# Gallus gallus C7 – Uncharacterized protein

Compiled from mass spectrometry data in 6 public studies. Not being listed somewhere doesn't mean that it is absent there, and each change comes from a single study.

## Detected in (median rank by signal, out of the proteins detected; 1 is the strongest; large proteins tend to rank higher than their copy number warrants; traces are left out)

- egg yolk	no. 22 of 58 (1 study)
- blood plasma	no. 75 of 410 (2 studies, 69 to 81)
- liver	no. 3600 of 5300 (1 study)

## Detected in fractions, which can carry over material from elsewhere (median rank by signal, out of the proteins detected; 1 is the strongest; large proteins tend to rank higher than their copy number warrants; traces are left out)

- egg yolk, extracellular vesicles	no. 100 of 490 (1 study)

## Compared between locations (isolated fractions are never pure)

- Gallus gallus embryo cells; migrasomes (collagen) vs cell body: 2.2-fold higher (n=3)
- Gallus gallus embryo cells; migrasomes (trypsin) vs cell body: 2-fold higher (n=2)